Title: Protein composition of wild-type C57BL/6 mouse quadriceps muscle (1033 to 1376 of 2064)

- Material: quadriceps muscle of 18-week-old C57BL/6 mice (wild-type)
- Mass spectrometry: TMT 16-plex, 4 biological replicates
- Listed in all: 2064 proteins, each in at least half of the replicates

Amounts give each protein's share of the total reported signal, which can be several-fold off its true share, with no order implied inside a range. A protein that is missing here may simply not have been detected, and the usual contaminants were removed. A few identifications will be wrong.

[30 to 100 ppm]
symbol	protein
Abcb7	Iron-sulfur clusters transporter ABCB7, mitochondrial
Abcb8	Mitochondrial potassium channel ATP-binding subunit
Abhd16a	Phosphatidylserine lipase ABHD16A
Ablim2	Actin-binding LIM protein 2
Ace	Angiotensin-converting enzyme
Acp6	Lysophosphatidic acid phosphatase type 6
Actn1	Alpha-actinin-1
Actr2	Actin-related protein 2
Actr3	Actin-related protein 3
Add3	Gamma-adducin
Adh1	Alcohol dehydrogenase 1
Adi1	Acireductone dioxygenase
Adprh	ADP-ribosylhydrolase ARH1
Agpat3	1-acyl-sn-glycerol-3-phosphate acyltransferase gamma
Ahnak2	AHNAK nucleoprotein 2
Aimp2	Aminoacyl tRNA synthase complex-interacting multifunctional protein 2
Aldh1a1/Aldh1a7	Aldehyde dehydrogenase 1A1
Alpk3	Alpha-protein kinase 3
Ank3	Ankyrin-3
Anxa1	Annexin A1
Ap2m1	AP-2 complex subunit mu
Apip	Methylthioribulose-1-phosphate dehydratase
Arcn1	Coatomer subunit delta
Arl8b/Arl8a	ADP-ribosylation factor-like protein 8B
Arpc1a	Actin-related protein 2/3 complex subunit 1A
Asl	Argininosuccinate lyase
Atad1	Outer mitochondrial transmembrane helix translocase
Atp2b1	Plasma membrane calcium-transporting ATPase 1
Atp8b5	Phospholipid-transporting ATPase FetA
Auh	Methylglutaconyl-CoA hydratase, mitochondrial
Aup1	Lipid droplet-regulating VLDL assembly factor AUP1
Bcap29	B-cell receptor-associated protein 29
Bcl2l13	Bcl-2-like protein 13
Bdh1	D-beta-hydroxybutyrate dehydrogenase, mitochondrial
Blmh	Bleomycin hydrolase
Cab39l	Calcium-binding protein 39-like
Cacng6	Voltage-dependent calcium channel gamma-6 subunit
Cald1	Caldesmon 1
Caprin1	Caprin-1
Cbfb	Core-binding factor subunit beta
Cbr2	Carbonyl reductase [NADPH] 2
Cbr4	3-oxoacyl-[acyl-carrier-protein] reductase
Ccdc43	Coiled-coil domain-containing protein 43
Ccdc47	PAT complex subunit CCDC47
Cdc37	Hsp90 co-chaperone Cdc37
Cenpv	Centromere protein V
Ces1c	Carboxylesterase 1C
Cilp2	Cartilage intermediate layer protein 2
Ckb	Creatine kinase B-type
Clic4	Chloride intracellular channel protein 4
Clic5	Chloride intracellular channel protein 5
Clu	Clusterin
Cluh	Clustered mitochondria protein homolog
Cobl	Protein cordon-bleu
Col4a1	Collagen alpha-1(IV) chain
Col5a2	Collagen alpha-2(V) chain
Copa	Coatomer subunit alpha
Cops5	COP9 signalosome complex subunit 5
Cops8	COP9 signalosome complex subunit 8
Copz1	Coatomer subunit zeta-1
Coq3	Ubiquinone biosynthesis O-methyltransferase, mitochondrial
Coro6	Coronin-6
Cox7a2	Cytochrome c oxidase subunit 7A2, mitochondrial
Cp	Ceruloplasmin
Cpa3	Mast cell carboxypeptidase A
Creld1	Protein disulfide isomerase Creld1
Crip1	Cysteine-rich protein 1
Csnk2a1	Casein kinase II subunit alpha
Cstb	Cystatin-B
Cul1	Cullin-1
Cyb5a	Cytochrome b5
Cyb5r3	NADH-cytochrome b5 reductase 3
Cyrib	CYFIP-related Rac1 interactor B
Ddx3y/D1Pas1	ATP-dependent RNA helicase DDX3Y
Ddx5	Probable ATP-dependent RNA helicase DDX5
Ddx6	Probable ATP-dependent RNA helicase DDX6
Denr	Density-regulated protein
Dhrs4	Dehydrogenase/reductase SDR family member 4
Dnaja3	DnaJ homolog subfamily A member 3, mitochondrial
Dnm2	Dynamin-2
Dusp29	Dual specificity phosphatase 29
Dynlrb1	Dynein light chain roadblock-type 1
Ehd4	EH domain-containing protein 4
Eif1a/Eif1ax	Eukaryotic translation initiation factor 1A
Eif2s1	Eukaryotic translation initiation factor 2 subunit 1
Eif3b	Eukaryotic translation initiation factor 3 subunit B
Eif3c	Eukaryotic translation initiation factor 3 subunit C
Eif3g	Eukaryotic translation initiation factor 3 subunit G
Eif4e3	Eukaryotic translation initiation factor 4E type 3
Eif4g2	Eukaryotic translation initiation factor 4 gamma 2
Eif4h	Eukaryotic translation initiation factor 4H
Eif5	Eukaryotic translation initiation factor 5
Elavl1	ELAV-like protein 1
Eloc	Elongin-C
Emc1	ER membrane protein complex subunit 1
Emc2	ER membrane protein complex subunit 2
Emc3	ER membrane protein complex subunit 3
Emc7	Endoplasmic reticulum membrane protein complex subunit 7
Eml2	Echinoderm microtubule-associated protein-like 2
Epdr1	Mammalian ependymin-related protein 1
Ephx2	Bifunctional epoxide hydrolase 2
Eri3	ERI1 exoribonuclease 3
Esyt1	Extended synaptotagmin-1
Ethe1	Persulfide dioxygenase ETHE1, mitochondrial
F13a1	Coagulation factor XIII A chain
Fam162a	Protein FAM162A
Fam210a	Protein FAM210A
Fam98a	Protein FAM98A
Fbxo40	F-box only protein 40
Fdps	Farnesyl pyrophosphate synthase
Fkbp4	Peptidyl-prolyl cis-trans isomerase FKBP4
Fth1	Ferritin heavy chain
Fxn	Frataxin, mitochondrial
G3bp1	Ras GTPase-activating protein-binding protein 1
Gcsh	Glycine cleavage system H protein, mitochondrial
Glo1	Lactoylglutathione lyase
Glod4	Glyoxalase domain-containing protein 4
Glrx	Glutaredoxin-1
Glrx5	Glutaredoxin-related protein 5, mitochondrial
Gls	Glutaminase kidney isoform, mitochondrial
Glul	Glutamine synthetase
Gnb2/Gnb4	Guanine nucleotide-binding protein G(I)/G(S)/G(T) subunit beta-2
Golgb1	Golgin B1
Gpcpd1	Glycerophosphocholine phosphodiesterase GPCPD1
Gpx3	Glutathione peroxidase 3
Gsk3b/Gsk3a	Glycogen synthase kinase-3 beta
Gstk1	Glutathione S-transferase kappa 1
Gstz1	Maleylacetoacetate isomerase
H2az2/H2az1	Histone H2A.V
Hacd1	Very-long-chain (3R)-3-hydroxyacyl-CoA dehydratase 1
Hagh	Hydroxyacylglutathione hydrolase, mitochondrial
Hint2	Adenosine 5'-monophosphoramidase HINT2
Hmgcl	Hydroxymethylglutaryl-CoA lyase, mitochondrial
Hmox2	Heme oxygenase 2
Hnrnpa3	Heterogeneous nuclear ribonucleoprotein A3
Hnrnpab	Heterogeneous nuclear ribonucleoprotein A/B
Hnrnpc	Heterogeneous nuclear ribonucleoproteins C1/C2
Hnrnph1/Hnrnph2	Heterogeneous nuclear ribonucleoprotein H
Hnrnpm	Heterogeneous nuclear ribonucleoprotein M
Hp1bp3	Heterochromatin protein 1-binding protein 3
Hsd17b4	Peroxisomal multifunctional enzyme type 2
Hspb2	Heat shock protein beta-2
Hspb3	Heat shock protein beta-3
Hyou1	Hypoxia up-regulated protein 1
Ighg2b	Immunoglobulin heavy constant gamma 2B
Impa1	Inositol monophosphatase 1
Ipo5	Importin-5
Itpa	Inosine triphosphate pyrophosphatase
Khk	Ketohexokinase
Kpna1	Importin subunit alpha-5
Kyat1	Kynurenine--oxoglutarate transaminase 1
L2hgdh	L-2-hydroxyglutarate dehydrogenase, mitochondrial
Lactb	Serine beta-lactamase-like protein LACTB, mitochondrial
Lama4	Laminin subunit alpha-4
Lamp1	Lysosome-associated membrane glycoprotein 1
Lars1	Leucine--tRNA ligase, cytoplasmic
Lcmt1	Leucine carboxyl methyltransferase 1
Lmod3	Leiomodin-3
Lpl	Lipoprotein lipase
Lrpap1	Alpha-2-macroglobulin receptor-associated protein
Magt1	Dolichyl-diphosphooligosaccharide--protein glycosyltransferase subunit MAGT1
Map2k3	Dual specificity mitogen-activated protein kinase kinase 3
Map2k4	Dual specificity mitogen-activated protein kinase kinase 4
Mapk14	Mitogen-activated protein kinase 14
Marcks	Myristoylated alanine-rich C-kinase substrate
Mat2a	S-adenosylmethionine synthase isoform type-2
Mbnl2/Mbnl1	Muscleblind-like protein 2
Mcts1/Mcts2	Malignant T-cell-amplified sequence 1
Mcu	Calcium uniporter protein, mitochondrial
Mesd	LRP chaperone MESD
Metap1	Methionine aminopeptidase 1
Mlf1	Myeloid leukemia factor 1
Mmab	Corrinoid adenosyltransferase MMAB
Mpc2	Mitochondrial pyruvate carrier 2
Mpst	3-mercaptopyruvate sulfurtransferase
Mri1	Methylthioribose-1-phosphate isomerase
Mrpl9	Large ribosomal subunit protein bL9m
Msrb2	Methionine-R-sulfoxide reductase B2, mitochondrial
Mtap	S-methyl-5'-thioadenosine phosphorylase
Mtarc2	Mitochondrial amidoxime reducing component 2
Mtco2	Cytochrome c oxidase subunit 2
Mtfp1	Mitochondrial fission process protein 1
Mtnd4	NADH-ubiquinone oxidoreductase chain 4
Mtpn	Myotrophin
Mtx1	Metaxin-1
Mup2/Mup18	Major urinary protein 2
Mustn1	Musculoskeletal embryonic nuclear protein 1
Myh14	Myosin-14
Myh6	Myosin-6
Myl6	Myosin light polypeptide 6
Myo18b	Myosin XVIIIb
Myorg	Myogenesis-regulating glycosidase
Nans	N-acetylneuraminate-9-phosphate synthase
Napg	Gamma-soluble NSF attachment protein
Naxd	ATP-dependent (S)-NAD(P)H-hydrate dehydratase
Naxe	NAD(P)H-hydrate epimerase
Ndufaf1	Complex I intermediate-associated protein 30, mitochondrial
Ndufaf2	NADH dehydrogenase [ubiquinone] 1 alpha subcomplex assembly factor 2
Ndufb6	NADH dehydrogenase [ubiquinone] 1 beta subcomplex subunit 6
Nedd4	E3 ubiquitin-protein ligase NEDD4
Nek9	Serine/threonine-protein kinase Nek9
Nfs1	Cysteine desulfurase
Nid2	Nidogen-2
Nol3	Nucleolar protein 3
Nomo1	BOS complex subunit NOMO1
Nono	Non-POU domain-containing octamer-binding protein
Npepl1	Probable aminopeptidase NPEPL1
Nt5c1a	Cytosolic 5'-nucleotidase 1A
Nutf2	Nuclear transport factor 2
Ociad1	OCIA domain-containing protein 1
Opa3	Optic atrophy 3 protein homolog
Pals2	Protein PALS2
Pank4	4'-phosphopantetheine phosphatase
Pcbp2	Poly(rC)-binding protein 2
Perm1	PGC-1 and ERR-induced regulator in muscle protein 1
Picalm	Phosphatidylinositol-binding clathrin assembly protein
Plcd4	1-phosphatidylinositol 4,5-bisphosphate phosphodiesterase delta-4
Pmm2	Phosphomannomutase 2
Por	NADPH--cytochrome P450 reductase
Ppm1a	Protein phosphatase 1A
Ppp1r2	Protein phosphatase inhibitor 2
Ppp6c	Serine/threonine-protein phosphatase 6 catalytic subunit
Prdx4	Peroxiredoxin-4
Prkaca	cAMP-dependent protein kinase catalytic subunit alpha
Prkar1a	cAMP-dependent protein kinase type I-alpha regulatory subunit
Prkcq	Protein kinase C theta type
Prkcsh	Glucosidase 2 subunit beta
Prpsap2/Prpsap1	Phosphoribosyl pyrophosphate synthase-associated protein 2
Prune1	Exopolyphosphatase PRUNE1
Prxl2b	Prostamide/prostaglandin F synthase
Psap	Prosaposin
Psma2	Proteasome subunit alpha type-2
Psma5	Proteasome subunit alpha type-5
Psmb2	Proteasome subunit beta type-2
Psmb4	Proteasome subunit beta type-4
Psmb6	Proteasome subunit beta type-6
Psmd12	26S proteasome non-ATPase regulatory subunit 12
Psmd14	26S proteasome non-ATPase regulatory subunit 14
Psmd8	26S proteasome non-ATPase regulatory subunit 8
Psme1	Proteasome activator complex subunit 1
Ptges3	Prostaglandin E synthase 3
Ptges3l/Aarsd1	Putative protein PTGES3L
Ptrhd1	Putative peptidyl-tRNA hydrolase PTRHD1
Q8VE95	UPF0598 protein C8orf82 homolog
Qars1	Glutamine--tRNA ligase
Rab14	Ras-related protein Rab-14
Rab5b/Rab5a/Rab5c	Ras-related protein Rab-5B
Rabggta	Geranylgeranyl transferase type-2 subunit alpha
Rac1/Rac2	Ras-related C3 botulinum toxin substrate 1
Rad23b	UV excision repair protein RAD23 homolog B
Rala	Ras-related protein Ral-A
Rap1b/Rap1a	Ras-related protein Rap-1b
Rbbp9	Serine hydrolase RBBP9
Rcsd1	CapZ-interacting protein
Rexo2	Oligoribonuclease, mitochondrial
Rmdn1	Regulator of microtubule dynamics protein 1
Rnf123	E3 ubiquitin-protein ligase RNF123
Rpl14	Large ribosomal subunit protein eL14
Rpl18	Large ribosomal subunit protein eL18
Rpl18a	Large ribosomal subunit protein eL20
Rpl19	Large ribosomal subunit protein eL19
Rpl22	Large ribosomal subunit protein eL22
Rpl27a	Large ribosomal subunit protein uL15
Rpl34	Large ribosomal subunit protein eL34
Rpl36a	Large ribosomal subunit protein eL42
Rpl37a	Large ribosomal subunit protein eL43
Rps10	Small ribosomal subunit protein eS10
Rps17	Small ribosomal subunit protein eS17
Rps23	Small ribosomal subunit protein uS12
Rps24	Small ribosomal subunit protein eS24
Rps25	Small ribosomal subunit protein eS25
Rps5	Small ribosomal subunit protein uS7
Rps7	Small ribosomal subunit protein eS7
Rtn4ip1	NAD(P)H oxidoreductase RTN4IP1, mitochondrial
RTRAF	RNA transcription, translation and transport factor protein
S100a1	Protein S100-A1
S100a6	Protein S100-A6
Scn1b	Sodium channel regulatory subunit beta-1
Scn4b	Sodium channel regulatory subunit beta-4
Sec31a	Protein transport protein Sec31A
Sec61b	Protein transport protein Sec61 subunit beta
Septin11	Septin-11
Serpina1b	Alpha-1-antitrypsin 1-2
Serpinb1a	Leukocyte elastase inhibitor A
Setd7	Histone-lysine N-methyltransferase SETD7
Sgta	Small glutamine-rich tetratricopeptide repeat-containing protein alpha
Sh3glb1	Endophilin-B1
Shmt1	Serine hydroxymethyltransferase, cytosolic
Shmt2	Serine hydroxymethyltransferase, mitochondrial
Slc16a3	Monocarboxylate transporter 4
Slc25a5	ADP/ATP translocase 2
Slc27a1	Long-chain fatty acid transport protein 1
Slc3a2	Amino acid transporter heavy chain SLC3A2
Smtn	Smoothelin
Snd1	Staphylococcal nuclease domain-containing protein 1
Sra1	Steroid receptor RNA activator 1
Srp72	Signal recognition particle subunit SRP72
Srpra	Signal recognition particle receptor subunit alpha
Srprb	Signal recognition particle receptor subunit beta
Srsf1	Serine/arginine-rich splicing factor 1
Srsf3	Serine/arginine-rich splicing factor 3
Ssbp1	Single-stranded DNA-binding protein, mitochondrial
Sspn	Sarcospan
Steap4	Metalloreductase STEAP4
Stt3b	Dolichyl-diphosphooligosaccharide--protein glycosyltransferase subunit STT3B
Stxbp3	Syntaxin-binding protein 3
Sumo2/Sumo3	Small ubiquitin-related modifier 2
Suox	Sulfite oxidase, mitochondrial
Szrd1	SUZ RNA-binding domain-containing
Tacc2	Transforming, acidic coiled-coil containing protein 2
Taco1	Translational activator of cytochrome c oxidase 1
Tardbp	TAR DNA-binding protein 43
Tbcb	Tubulin-folding cofactor B
Tcap	Telethonin
Tfg	TFG protein
Timm10	Mitochondrial import inner membrane translocase subunit Tim10
Timm9	Mitochondrial import inner membrane translocase subunit Tim9
Tmcc1	Transmembrane and coiled-coil domains protein 1
Tmed10	Transmembrane emp24 domain-containing protein 10
Tmed2	Transmembrane emp24 domain-containing protein 2
Tmem38b	Trimeric intracellular cation channel type B
Tmem65	Transmembrane protein 65
Tnni1	Troponin I, slow skeletal muscle
Tomm40	Mitochondrial import receptor subunit TOM40 homolog
Tor1aip1	Torsin-1A-interacting protein 1
Tpp1	Tripeptidyl-peptidase 1
Tpp2	Tripeptidyl-peptidase 2
Tubb5/Tubb2b/Tubb2a	Tubulin beta-5 chain
Ube2b	Ubiquitin-conjugating enzyme E2 B
Ube2d1	Ubiquitin-conjugating enzyme E2 D1
Ube2g1	Ubiquitin-conjugating enzyme E2 G1
Ube2k	Ubiquitin-conjugating enzyme E2 K
Ubr4	E3 ubiquitin-protein ligase UBR4
Ubxn1	UBX domain-containing protein 1
Ufm1	Ubiquitin-fold modifier 1
Usp47	Ubiquitin carboxyl-terminal hydrolase 47
Vbp1	Prefoldin subunit 3
Vps25	Vacuolar protein-sorting-associated protein 25
Vps29	Vacuolar protein sorting-associated protein 29
Wbp2	WW domain-binding protein 2
Xdh	Xanthine dehydrogenase/oxidase
Ykt6	Synaptobrevin homolog YKT6
Ywhaq	14-3-3 protein theta
Zmpste24	CAAX prenyl protease 1 homolog